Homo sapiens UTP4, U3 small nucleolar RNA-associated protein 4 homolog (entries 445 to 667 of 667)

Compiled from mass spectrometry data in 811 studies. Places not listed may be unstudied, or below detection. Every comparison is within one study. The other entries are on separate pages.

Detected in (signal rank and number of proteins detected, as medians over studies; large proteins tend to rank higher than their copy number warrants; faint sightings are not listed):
iPSC-derived astrocytes	no. 3600 of 6900 (3 studies, 3600 to 4000)
HFFF-TERT fibroblasts (Homo sapiens with human cytomegalovirus)	no. 3400 of 5800 (1 study)
iPSC-derived myoblasts	no. 3400 of 5700 (1 study)
jejunal enteroids	no. 3700 of 6700 (1 study)
OECM-1 cells	no. 3700 of 6700 (1 study)
astrocytes (Homo sapiens with Severe acute respiratory syndrome coronavirus 2)	no. 3300 of 5600 (1 study)
kidney organoids	no. 2900 of 4200 (1 study)
colorectal adenoma	no. 3200 of 5200 (2 studies, 3200 to 3300)
MUTZ-3 cells	no. 2900 of 4200 (1 study)
mammary xenograft tumor (Homo sapiens with Mus musculus)	no. 4100 of 8100 (1 study)
testis	no. 3400 of 5700 (1 study)
mesangial cells	no. 3800 of 6800 (1 study)
neurons	no. 3500 of 5800 (1 study)
articular chondrocytes	no. 3900 of 7200 (1 study)
exocrine pancreas	no. 3500 of 5800 (2 studies, 2400 to 4600)
Ishikawa cells	no. 3900 of 6800 (1 study)
SaOS-2 cells	no. 3900 of 7000 (1 study)
CD4+CCR6- T cells	no. 3300 of 5000 (1 study)
colon organoids	no. 4100 of 7500 (1 study)
enteroids	no. 3800 of 6300 (1 study)
pancreatic tumor	no. 4300 of 8200 (2 studies, 3700 to 4900)
telencephalic organoids	no. 3700 of 5900 (1 study)
iPSC-derived retinal pigment epithelium	no. 4200 of 7600 (1 study)
prostate cancer organoids	no. 4100 of 7100 (1 study)
double-positive cells	no. 3700 of 5800 (1 study)
colon mucosa	no. 3400 of 4900 (1 study)
ovarian tumor	no. 4200 of 7300 (3 studies, 3900 to 5700)
dermal fibroblasts	no. 3700 of 5900 (5 studies, 3200 to 4200)
aortic smooth muscle cells	no. 3500 of 5300 (1 study)
medulloblastoma	no. 4300 of 7700 (2 studies, 4200 to 4400)
iPSC-derived dopaminergic neurons	no. 4600 of 8800 (1 study)
medulloblastoma tumor	no. 4500 of 8300 (1 study)
thoracic aorta	no. 4200 of 6800 (1 study)
valve interstitial cells	no. 4600 of 7600 (1 study)
KM12SM cells	no. 4300 of 6700 (1 study)
bone marrow plasma cells	no. 4200 of 5900 (1 study)
KM12C cells	no. 4400 of 6800 (1 study)
head and neck squamous cell carcinoma tumor	no. 5300 of 9200 (1 study)
iPSC-derived astrocytes (Homo sapiens with JC polyomavirus)	no. 4800 of 7600 (1 study)
choroid plexus organoids	no. 4400 of 6300 (1 study)
metastatic pancreatic ductal adenocarcinoma tumor	no. 4700 of 7000 (1 study)
microglia	no. 5000 of 7200 (1 study)

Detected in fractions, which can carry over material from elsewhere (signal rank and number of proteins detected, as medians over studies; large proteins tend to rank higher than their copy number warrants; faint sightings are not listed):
HEK293F cells, nucleus	no. 260 of 5100 (1 study)
HEK293 cells, chromatin	no. 260 of 4500 (1 study)
RPE1 cells, chromatin	no. 320 of 4600 (1 study)
NCI-H358 tumoroids, extracellular matrix extract	no. 250 of 2500 (1 study)
Huh7 cells, nucleus	no. 360 of 4200 (1 study)
KBM-7 cells, chromatin	no. 420 of 3200 (1 study)
naive pluripotent stem cells, chromatin	no. 570 of 5600 (1 study)
fibroblasts, nucleus	no. 660 of 6600 (1 study)
fibroblasts, nucleus (Homo sapiens with Murine respirovirus)	no. 660 of 6600 (1 study)
HCT116 cells, nucleus	no. 500 of 3700 (2 studies, 280 to 730)
keratinocytes, integrin adhesion complexes	no. 340 of 1500 (1 study)
U2OS cells, chromatin	no. 560 of 3600 (2 studies, 260 to 860)
H1299 cells, nuclear inclusions	no. 540 of 3300 (1 study)
HEK293 cells, Sarkosyl-soluble fraction	no. 580 of 3300 (1 study)
foreskin fibroblasts, nucleus	no. 670 of 4500 (1 study)
iPSC-derived cardiac fibroblast matrix, decellularized extracellular matrix	no. 770 of 5700 (1 study)
SU-DHL-5 cells, chromatin	no. 810 of 3400 (1 study)
U2OS cells, nucleus	no. 860 of 3100 (1 study)
HEK293T cells, microsomes	no. 1500 of 6400 (1 study)
engineered vascular tissue, ECM-enriched extract (guanidine)	no. 1800 of 7800 (1 study)
IMR-90 cells, insoluble fraction	no. 2100 of 7300 (1 study)

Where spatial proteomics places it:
nucleus	U2OS cells, NCI-H1975 cells, NCI-H2009 cells, NCI-H727 cells, Flp-In 293 cells, SGBS preadipocytes, iNeurons, CFBE41o- cells
chromatin	U2OS cells

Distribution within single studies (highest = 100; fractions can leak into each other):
pleura cancer cell lines 100, biliary tract cancer cell lines 79, endometrium cancer cell lines 63, esophagus cancer cell lines 63, down to autonomic ganglia cancer cell lines 41
U-937 cells 100, HL-60 cells 95, SIG-M5 cells 92, HEL92.1.7 cells 89, down to Mono-Mac-6 cells 43
KYSE-270 cells 100, SU.86.86 cells 93, TT cells 25, COR-L24 cells 21
induced pluripotent stem cells 100, HUVEC 23, iPSC-derived endothelial cells 22
HCT116 cells 100, U2OS cells 78, HEK293T cells 73, RPE1 cells 50
HepG2 cells 100, HLE cells 86, HLF cells 82, HuH-6 cells 77, down to SNU-387 cells 19
Panc 10.05 cells 100, MIA PaCa-2 cells 87, HPAC cells 82, PANC-1 cells 64, down to SW1990 cells 39
HepG2 cells 100, HLE cells 86, HLF cells 81, Huh-6 cells 77, down to SNU-387 cells 19
ES-2 cells 100, NIH:OVCAR-3 cells 88, JHOC-5 cells 86, A2780 cells 85, down to KURAMOCHI cells 31
fractions of neural stem cells: nucleus 100, whole 12, cytosol 9
fractions of HEK293T cells: microsomes 100, whole 79, REEP5-positive ER membrane vesicles 45

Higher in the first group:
EBV infection (2 days) vs uninfected — primary B cells isolated from human peripheral blood and cultured — 2.1x (n=3)
EBV infection (4 days) vs uninfected — primary B cells isolated from human peripheral blood and cultured — 1.8x (n=3)
EBV infection (7 days) vs uninfected — primary B cells isolated from human peripheral blood and cultured — 1.5x (n=3)
EBV infection (14 days) vs uninfected — primary B cells isolated from human peripheral blood and cultured — 1.4x (n=3)
EBV infection (28 days) vs uninfected — primary B cells isolated from human peripheral blood and cultured — 1.4x (n=3)
colon tumour vs non-tumour mucosa — extracellular vesicles isolated from the interstitium of human colon tissue — 2.3x (n=10)
colorectal cancer tumor vs adjacent normal tissue — colon tissue from colorectal cancer patients — 2.6x (n=45)
invasive carcinoma vs FOXJ1-negative epithelium — laser-microdissected epithelial cells from human fallopian tube lesions and high-grade serous carcinoma — 2.1x (n=6)
MG132 vs DMSO in cysteine-free medium — human HEK293T cells — 2.4x (n=4)
MLN4924 vs DMSO in cysteine-free medium — human HEK293T cells — 1.7x (n=4)
HCMV infection (72 h) vs mock, in wild-type cells — human HFF-1 foreskin fibroblasts — 1.7x (n=4)
HCMV infection (72 h) vs mock, in ZAP knockout cells — human HFF-1 foreskin fibroblasts — 1.7x (n=4)
MERS-CoV infection (24 h) vs mock — human Huh7 hepatoma cells — 1.3x (n=3)
Zika virus infection vs mock, in empty-vector control cells — human Huh7.5 hepatoma cells transduced with lentivirus — 2.1x (n=4)
iPSC 201B7 vs parental dermal fibroblasts — human induced pluripotent stem cells 201B7 vs human dermal fibroblasts HDF1388 in culture — 3.2x (n=3)
lung tumor vs normal tumor-adjacent tissue — lung tissue of non-small cell lung cancer patients — 1.5x (n=25)
squamous cell carcinoma vs adenocarcinoma — primary non-small cell lung tumours from patients — 1.8x (n=24)
CX-5461 (18 h) vs untreated — human MDA-MB-231 breast cancer cells — 1.6x (n=5)
PRLX-93936 (500 nM, 10 h) vs DMSO — human PANC-1 pancreatic cancer cells — 1.6x (n=3)
12 h after enzymatic dissociation vs undissociated monolayer — human induced pluripotent stem cell-derived retinal pigment epithelium monolayers — 1.5x (n=3)
48 h after enzymatic dissociation vs undissociated monolayer — human induced pluripotent stem cell-derived retinal pigment epithelium monolayers — 1.5x (n=3)
oxaliplatin vs untreated, both with OGT knockdown — human SW620 colorectal cancer cells — 1.6x (n=3)
Semliki Forest virus infection vs mock — human THP-1 cells — 1.6x (n=4)
MVA infection (12 h) vs mock-infected (12 h) — PMA-differentiated human THP-1 macrophages — 1.4x (n=2)
MVA infection with cytosine arabinoside (12 h) vs mock-infected (12 h) — PMA-differentiated human THP-1 macrophages — 1.4x (n=2)
TBXT-inhibiting DARPin D4 vs control DARPin E3_5, both with non-targeting sgRNA — human UM-Chor1 chordoma cells expressing Cas9 — 1.8x (n=3)

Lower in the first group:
22Rv1 prostate cancer cells vs benign RWPE-1 cells, both in MEM — human 22Rv1 prostate cancer cells vs human RWPE-1 benign prostate epithelial cells — 1.8x (n=3)
vemurafenib (24 h) vs untreated — human A375 melanoma cells — 1.7x (n=3)
gefitinib (48 h) vs untreated, both with control siRNA — human A431 epidermoid carcinoma cells — 1.4x (n=3)
osteogenic induction for 14 days vs growth medium (day 0), mock control cells — human ASC/TERT1 adipose-derived mesenchymal stem cells carrying an empty vector — 1.8x (n=3)
osteogenic induction for 14 days vs growth medium (day 0), control shRNA cells — human ASC/TERT1 adipose-derived mesenchymal stem cells carrying a control shRNA vector — 1.9x (n=3)
24 h after induction vs uninduced, both DMSO vehicle — chromatin fraction of human BLaER1 cells — 2.5x (n=3)
hESC-macrophage engraftment vs no macrophages, day 3 — engineered cardiac microtissues from human embryonic stem cell-derived cardiomyocytes and fibroblasts — 1.6x (n=7)
day 25 vs day 0 of differentiation — human cerebral organoids derived from stem cells — 1.7x (n=4)
day 43 vs day 0 of differentiation — human cerebral organoids derived from stem cells — 2.2x (n=4)
day 70 vs day 0 of differentiation — human cerebral organoids derived from stem cells — 2.7x (n=4)
day 120 vs day 0 of differentiation — human cerebral organoids derived from stem cells — 2.8x (n=4)
1% O2 vs 20% O2 for 7 days — primary human coronary artery endothelial cells cultured for 7 days — 1.6x (n=5)
cortical organoids (IDMA medium) vs undifferentiated iPSCs — 10-week cortical organoids differentiated from human induced pluripotent stem cells vs human induced pluripotent stem cells (UCLiOO017-A-1 line) — 7.1x (n=3)
cortical organoids (BrainPhys medium) vs undifferentiated iPSCs — 10-week cortical organoids differentiated from human induced pluripotent stem cells vs human induced pluripotent stem cells (UCLiOO017-A-1 line) — 7.3x (n=3)
STM METTL3 inhibitor vs DMSO — cultured human cells — 1.3x (n=4)
LIN28B siRNA vs non-targeting control siRNA — human Daoy medulloblastoma cells — 1.5x (n=3)
14 days of differentiation (PBS) vs undifferentiated — human neural stem cells differentiated in culture for 14 days vs human neural stem cells in culture — 2.2x (n=3)
embryoid bodies vs iPSCs — embryoid bodies differentiated from human hi12 iPSCs vs human hi12 induced pluripotent stem cells — 1.4x (n=3)
embryoid body differentiation vs undifferentiated stem cells — embryoid bodies differentiated from human H9 embryonic stem cells vs human H9 embryonic stem cells — 1.3x (n=3)
embryoid body differentiation vs undifferentiated stem cells — embryoid bodies differentiated from human HS980 embryonic stem cells vs human HS980 embryonic stem cells — 1.4x (n=3)
polychromatophilic stage vs late basophilic stage — FACS-sorted erythroid cells from in vitro differentiation of human CD34+ hematopoietic stem and progenitor cells — 1.6x (n=4)
doxycycline-induced EWSR1-FLI1 knockdown vs untreated — human EW-7 Ewing sarcoma cells with doxycycline-inducible EWSR1-FLI1 shRNA — 1.7x (n=3)
gefitinib-resistant HCC827/GR vs parental HCC827 — human HCC827 lung adenocarcinoma cells — 1.8x (n=3)
chronic heat stress 39 °C for 4 days vs 37 °C, Hsp90α knockout — human HEK293T cells — 2x (n=3)
chronic heat stress 39 °C for 4 days vs 37 °C, Hsp90β knockout — human HEK293T cells — 1.8x (n=3)
14 days on 2D polystyrene vs day 0 — CD34-positive hematopoietic stem cells from mobilized peripheral blood of healthy donors, expanded in vitro — 1.6x (n=4)
14 days on 3D PDMS scaffolds vs day 0 — CD34-positive hematopoietic stem cells from mobilized peripheral blood of healthy donors, expanded in vitro — 1.5x (n=4)
sodium butyrate (0.5 mM, 5 days) vs undifferentiated — human HL-60 clone 15 cells — 1.9x (n=4)
sodium butyrate plus IL-5 (5 days) vs undifferentiated — human HL-60 clone 15 cells — 1.9x (n=4)
25 µM mitragynine (24 h) vs DMSO vehicle — human HT-29 colorectal adenocarcinoma cells — 2x (n=5)
50 µM mitragynine (24 h) vs DMSO vehicle — human HT-29 colorectal adenocarcinoma cells — 1.7x (n=5)
day 7 vs day 0 of differentiation — human imBMEP-A immortalized bone marrow erythroid progenitor cells — 2.6x (n=8)
DMAG-17 (3 days) vs untreated — proliferative early-passage human IMR90 lung fibroblasts — 2.2x (n=3)
induced hepatocytes vs iPSCs, both control — induced hepatocytes differentiated from human iPSCs in culture vs human induced pluripotent stem cells — 2.1x (n=5)
Ngn2-induced neurons (18 days) vs hiPSCs — human hiPSC-derived Ngn2-induced neurons vs human hiPSCs — 4.8x (n=2)
differentiation time point 10 vs time point 1 — human iPSC-derived NGN2-induced glutamatergic neurons — 2.4x (n=2)
day 1 vs day 0 of neuronal differentiation — H9 human embryonic stem cells differentiating into induced neurons by NGN2 induction — 1.7x (n=2)
day 2 vs day 0 of neuronal differentiation — H9 human embryonic stem cells differentiating into induced neurons by NGN2 induction — 2.6x (n=2)
day 4 vs day 0 of neuronal differentiation — H9 human embryonic stem cells differentiating into induced neurons by NGN2 induction — 3x (n=2)
day 6 vs day 0 of neuronal differentiation — H9 human embryonic stem cells differentiating into induced neurons by NGN2 induction — 3.4x (n=2); this study has 3 more such comparisons
day 7 of neuronal induction vs undifferentiated iPSCs — human iPSC-derived cells carrying doxycycline-inducible NGN2, cultured feeder-free — 2.5x (n=3)
day 14 of neuronal induction vs undifferentiated iPSCs — human iPSC-derived cells carrying doxycycline-inducible NGN2, cultured feeder-free — 2.4x (n=3)
day 60 vs day 5 of maturation, wild type — human iPSC-derived cardiomyocytes — 2.9x (n=3)
iPSC-derived endothelial cells (day 21) vs undifferentiated iPSCs — human iPSC-derived endothelial cells vs human induced pluripotent stem cells — 3.4x (n=3)
day 17 of differentiation vs day 0 — human induced pluripotent stem cells differentiated into keratinocytes in culture — 3.4x (n=5)
day 7 of neuronal differentiation vs undifferentiated iPSCs — human KOLF2.1J iPSCs differentiated into neurons in culture — 2.4x (n=5)
day 10 of neuronal differentiation vs undifferentiated iPSCs — human KOLF2.1J iPSCs differentiated into neurons in culture — 2.8x (n=5)
day 14 of neuronal differentiation vs undifferentiated iPSCs — human KOLF2.1J iPSCs differentiated into neurons in culture — 3.6x (n=5)
day 21 of neuronal differentiation vs undifferentiated iPSCs — human KOLF2.1J iPSCs differentiated into neurons in culture — 4.1x (n=5)
day 28 of neuronal differentiation vs undifferentiated iPSCs — human KOLF2.1J iPSCs differentiated into neurons in culture — 8.6x (n=5)
day 3 vs day 0 of doxycycline-induced NGN3 differentiation — human NGN3-inducible iPSC-derived neurons (NGN3m line) differentiated in culture — 1.5x (n=3)
day 13 of differentiation vs day 0 iPSCs — human Ff-I01 iPSCs differentiated into hepatocyte-like cells in 2D culture — 1.5x (n=3)
day 17 of differentiation vs day 0 iPSCs — human Ff-I01 iPSCs differentiated into hepatocyte-like cells in 2D culture — 1.8x (n=2)
day 21 of differentiation vs day 0 iPSCs — human Ff-I01 iPSCs differentiated into hepatocyte-like cells in 2D culture — 2.6x (n=3)
apical-out suspension culture vs Matrigel culture, both in differentiation medium for 6 days — human jejunal enteroids derived from adult stem cells — 2.4x (n=4)
10 nM R1881 vs ethanol vehicle — human LNCaP cells grown in charcoal-stripped serum medium — 1.9x (n=3)
day 15 of differentiation vs day 0, wild type — human LUHMES cells differentiated towards neurons in culture — 4.3x (n=3)
A-83-01 vs no inhibitor, both with TGFb — human LX2 hepatic stellate cells — 1.5x (n=3)
TGF-β1 (10 days) vs untreated — human MCF10A cells — 1.3x (n=2)
long-term estrogen-deprived (LTED) vs parental, both serum-starved and unstimulated — human MCF7 breast cancer cells — 1.7x (n=3)
long-term estrogen-deprived (LTED) cells in their own estrogen-free medium vs parental cells in normal medium — human MCF7 breast cancer cells — 2.2x (n=3)
long-term estrogen deprivation vs parental regular medium — human MCF7 breast cancer cells — 2x (n=3)
palbociclib (7 days) vs DMSO, in serum-containing medium — human MDA-MB-231 breast cancer cells — 2.2x (n=2)
palbociclib (7 days) vs DMSO, serum-free medium for the last 24 h — human MDA-MB-231 breast cancer cells — 1.7x (n=3)
PMA vs untreated — human MO3.13 oligodendroglial cell line — 1.5x (n=3)
day 21 neural stem cells vs day 0 iPSCs — 3D neural stem cell spheroids derived from human SBAD2 iPSCs by neural induction vs human SBAD2 induced pluripotent stem cells — quantified only in hiPSC D0 (n=5)
RMC-7977 (168 h) vs DMSO — human PANC-1 pancreatic cancer cells — 1.5x (n=3)
PC3 prostate cancer cells vs benign RWPE-1 cells, both in MEM — human PC3 prostate cancer cells vs human RWPE-1 benign prostate epithelial cells — 1.8x (n=3)
day 8 vs day 0 of neuronal induction, 2D culture — human ReNcell neural stem cells differentiated into neurons — 3x (n=2)
day 18 vs day 0 of neuronal induction, 2D culture — human ReNcell neural stem cells differentiated into neurons — 2.4x (n=2)
palbociclib 6 days vs 2 days — human RPE1 cells arrested in G1 with palbociclib — 1.4x (n=3)
palbociclib alone (enlarged) vs palbociclib plus Torin1 for 6 days — human RPE1 cells arrested in G1 with palbociclib — 1.5x (n=3)
CTCF degradation by IAA (48 h) vs untreated — human SEM B-cell acute lymphoblastic leukemia cells carrying an auxin-inducible degron on CTCF — 1.4x (n=3)
heterozygous USP7 knockout vs wild type, differentiated — human SH-SY5Y neuroblastoma cells — 2.2x (n=3)
differentiated vs undifferentiated, wild type — human SH-SY5Y neuroblastoma cells — 3.6x (n=3)
FT671 vs DMSO, undifferentiated — human SH-SY5Y neuroblastoma cells — 1.6x (n=3)
8 days vs 0 min of differentiation — human pluripotent stem cells differentiating into cerebral organoids — 1.4x (n=4)
2% DMSO vs N2B27 medium without DMSO — human naive pluripotent stem cells differentiated in 2D culture toward trophectoderm — 1.6x

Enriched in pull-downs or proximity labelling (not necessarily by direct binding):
GFP-ELOF1 pull-down vs GFP alone, after UV — GFP pull-downs from chromatin-enriched fractions of human cells — quantified only in ELOF1 UV (n=4)
mutant GFP-ELOF1 pull-down vs GFP alone, after UV — GFP pull-downs from chromatin-enriched fractions of human cells — quantified only in ELOF1 mutant UV (n=4)
guanidine-extracted ECM-enriched fraction vs tissue lysis buffer soluble fraction — engineered vascular tissues (fibrin-based 3D hydrogels) from primary human aortic smooth muscle cells, deglycosylated — 9.3x (n=7)
BirA*-ARGLU1 pull-down vs BirA* alone, both vehicle-treated — BioID streptavidin pull-downs of BirA*-ARGLU1 from human Flp-In T-REx 293 cells vs streptavidin pull-downs of BirA* control from human Flp-In T-REx 293 cells — quantified only in ARGLU1 vehicle (n=2)
SRBD1-HA pull-down vs parental cells without HA tag — anti-HA pull-downs from formaldehyde-crosslinked human HAP1 cells — 2.9x (n=4)
UTP4-GFP pull-down vs control — anti-GFP pull-downs from human HCT116 cells — 45x (n=3)
PES1-GFP pull-down vs untagged control — anti-GFP pull-downs from human HCT116 cells — 2.5x (n=5)
RPN11-tag pull-down vs untagged wild-type control, both crosslinked — streptavidin pull-downs from human HCT116 cells — 12x (n=2)
RPN11-biotin pull-down vs untagged wild-type control, not crosslinked — streptavidin pull-downs from human HCT116 cells — quantified only in RPN11 bait (n=2)
BioID2-RPA1 pull-down vs parental cells without bait, untreated — streptavidin pull-downs of biotinylated proteins from human HEK293 Flp-In T-REx cells — quantified only in RPA1 untreated (n=3)
LYN-miniTurbo pull-down vs GFP-miniTurbo, both DMSO — streptavidin pull-downs of miniTurbo proximity labelling in human Flp-In T-REx 293 cells — 3.5x (n=3)
anti-CCT3 IP vs mock IgG IP, nuclear fraction — pull-downs from the nuclear fraction of DSP-crosslinked human HEK293-F cells — quantified only in nucleus CCT3 (n=4)
N-terminal BirA-PAX3-FOXO1 proximity labelling vs BirA alone — streptavidin pull-downs of biotinylated proteins from human HEK293T cells — 3.4x (n=4)
C-terminal BirA-PAX3-FOXO1 proximity labelling vs BirA alone — streptavidin pull-downs of biotinylated proteins from human HEK293T cells — 3.1x (n=4)
H1.2 pull-down vs beads only — Strep-tag pull-downs from human HEK293T cell lysate with recombinant H1.2 bait vs Strep-tag pull-downs from human HEK293T cell lysate with no bait protein — quantified only in H1.2 wild-type (n=3)
ZBTB11-GFP pull-down vs GFP alone — anti-GFP chromatin pull-downs from human HEK293T cells with doxycycline-induced GFP-tagged protein — quantified only in ZBTB11-GFP (n=2)
ZBTB7A-GFP pull-down vs GFP alone — anti-GFP chromatin pull-downs from human HEK293T cells with doxycycline-induced GFP-tagged protein — quantified only in ZBTB7A-GFP (n=2)
EGFP-RBM10 pull-down vs EGFP alone, both untreated — anti-GFP pull-downs from human HEK293T cells expressing EGFP-RBM10 vs anti-GFP pull-downs from human HEK293T cells expressing EGFP — 6.1x (n=3)
StcE E447D pull-down vs unenriched lysate — StcE E447D mucin pull-downs from human K562 leukemia cell lysate vs human K562 leukemia cell lysate — 19x (n=3)
GFP-PRICKLE1 pull-down vs GFP alone — anti-GFP pull-downs from human MDA-MB-231 breast cancer cells stably expressing GFP or GFP-PRICKLE1 — quantified only in GFP-PRICKLE1 (n=2)
NDP52 IP vs control IP, both irradiated — human Group 3 medulloblastoma cells — 2.8x (n=3)

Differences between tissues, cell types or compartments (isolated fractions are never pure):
embryonal carcinoma cells vs foreskin fibroblasts — Homo sapiens — quantified only in EC cells (n=3)
blood outgrowth endothelial cells vs umbilical vein endothelial cells, both untreated — Homo sapiens — 1.5x lower (n=3)
nucleus vs cytosol, resting cells — Homo sapiens CD4+ T cells — 6.5x higher (n=3)
exomeres vs extracellular vesicle pellet, 2D culture — conditioned medium of human DiFi colorectal cancer cells — 4.5x lower (n=3)
supermeres vs extracellular vesicle pellet, 2D culture — conditioned medium of human DiFi colorectal cancer cells — quantified only in EV pellet 2D (n=3)
embryonic stem cells vs foreskin fibroblasts — Homo sapiens — quantified only in hESCs (n=3)
FOXJ1-positive vs FOXJ1-negative epithelium — laser-microdissected epithelial cells from human fallopian tube lesions and high-grade serous carcinoma — 1.7x lower (n=25)
fibroblasts vs embryonic stem cells — Homo sapiens — 1.5x lower (n=3)
foreskin fibroblasts vs HS980 embryonic stem cells — Homo sapiens — 1.5x lower (n=3)
nuclear vs cytoplasmic fraction, mock-infected — Homo sapiens foreskin fibroblasts — 17x higher (n=3)
nuclear fraction vs cytoplasmic fraction — Homo sapiens HEK293F cells — 19x higher (n=4)
hepatic stellate cells vs hepatocytes — Homo sapiens — 3.4x higher (n=3)
HepG2 cells vs PH5CH hepatocytes — Homo sapiens — 1.9x higher (n=3)
HLE cells vs PH5CH hepatocytes — Homo sapiens — 1.7x higher (n=3)
HUVECs vs iPSCs — Homo sapiens — 3.5x lower (n=3)
KURAMOCHI vs OVSAHO cells — Homo sapiens — 2.1x lower (n=6)
KURAMOCHI vs NIHOVCAR3 cells — Homo sapiens — 2.7x lower (n=6)
liver sinusoidal endothelial cells vs hepatocytes — Homo sapiens — 2.9x higher (n=3)
nucleus vs whole cell input — human neural stem cells — 7.6x higher (n=4)
nucleus vs cytosol — human neural stem cells — 11x higher (n=4)
RKO cells vs iPSCs — Homo sapiens — 1.3x higher (n=3)

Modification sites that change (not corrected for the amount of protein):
S470 phosphorylation (Q969X6): additional 10% serum (10 min) vs untreated — human SU-DHL-4 cells — 9.4x lower (n=4)